MAP6D1 – MAP6 domain-containing protein 1, Homo sapiens

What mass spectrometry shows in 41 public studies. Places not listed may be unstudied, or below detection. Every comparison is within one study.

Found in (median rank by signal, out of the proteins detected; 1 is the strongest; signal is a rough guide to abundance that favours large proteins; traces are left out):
- motor cortex | #390 of 3000 (1 study)
- hippocampus | #860 of 4200 (3 studies, 800 to 1600)
- entorhinal cortex | #930 of 4800 (1 study)
- white matter | #960 of 3100 (4 studies, 440 to 2800)
- CA1 region of hippocampus | #1300 of 5300 (1 study)
- cerebellum | #1300 of 3700 (5 studies, 1100 to 1800)
- substantia nigra | #1500 of 5000 (2 studies, 1200 to 1800)
- perirhinal cortex | #1600 of 4900 (1 study)
- sensorimotor cortex | #1300 of 3200 (1 study)
- glioblastoma tumor | #1400 of 3100 (1 study)
- middle temporal gyrus | #1500 of 3200 (1 study)
- cerebral cortex | #2000 of 5600 (3 studies, 930 to 2400)
- brain | #1900 of 4700 (5 studies, 620 to 2600)
- premotor cortex | #1800 of 3700 (1 study)
- temporal cortex | #2200 of 4800 (2 studies)
- frontal cortex | #1900 of 3700 (3 studies, 1400 to 2500)
- glioblastoma | #2200 of 4300 (2 studies, 540 to 3900)
- parietal cortex | #2200 of 3700 (1 study)
- occipital cortex | #2500 of 3800 (1 study)
- brainstem | #2800 of 4000 (1 study)
- dentate gyrus | #3100 of 4900 (1 study)
- prefrontal cortex | #4200 of 8500 (1 study)
- T47D cells | #3800 of 5900 (1 study)
- lung | #5200 of 8800 (1 study)
- iPSC-derived dopaminergic neurons | #5800 of 8800 (1 study)

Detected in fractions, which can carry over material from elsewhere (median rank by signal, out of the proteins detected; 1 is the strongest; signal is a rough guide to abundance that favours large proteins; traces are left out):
- prefrontal cortex, extracellular vesicles | #170 of 820 (1 study)
- angular gyrus, sarkosyl-insoluble fraction | #2000 of 7500 (1 study)

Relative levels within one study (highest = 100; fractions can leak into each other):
- KARPAS-45 cells 100, TMD5 cells 98, NALM-16 cells 87, MOLT-3 cells 86, down to PEER cells 23

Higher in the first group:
- Alzheimer's disease (Braak 4-6) vs non-demented controls (Braak 0-3) [frontal cortex tissue homogenates from human donors]: 2.1-fold (n=30)
- day 10 vs day 0 of neuronal differentiation [H9 human embryonic stem cells differentiating into induced neurons by NGN2 induction]: 1.4-fold (n=2)
- erdafitinib-resistant vs parental [human JMSU1 bladder cancer cells]: 2.7-fold (n=3)

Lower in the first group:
- day 1 vs day 0 of neuronal differentiation [H9 human embryonic stem cells differentiating into induced neurons by NGN2 induction]: 1.6-fold (n=2)
- long-term estrogen-deprived (LTED) vs parental, both serum-starved and unstimulated [human MCF7 breast cancer cells]: quantified only in parental 0 min (n=3)
- long-term estrogen-deprived (LTED) cells in their own estrogen-free medium vs parental cells in normal medium [human MCF7 breast cancer cells]: 2.7-fold (n=3)
- semantic dementia vs non-demented controls [laser-microdissected grey matter of temporal cortex from human post-mortem brain]: 1.6-fold (n=22)
- MS chronic inactive lesion vs control white matter [laser-microdissected formalin-fixed post-mortem human brain tissue]: quantified only in control white matter (n=3)

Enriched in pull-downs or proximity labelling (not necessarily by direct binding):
- alk-16 labelling vs DMSO, both hydroxylamine eluted [click chemistry streptavidin pull-downs (hydroxylamine eluted) from human HEK293T cells]: quantified only in alk-16 (n=3)

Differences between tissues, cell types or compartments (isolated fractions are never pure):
- isolated cerebral vessels vs bulk cortical tissue [cortical brain tissue of healthy adult humans]: 25-fold lower (n=4)
- white matter vs cortex in control brain [laser-microdissected formalin-fixed post-mortem human brain tissue]: 3.1-fold higher (n=3)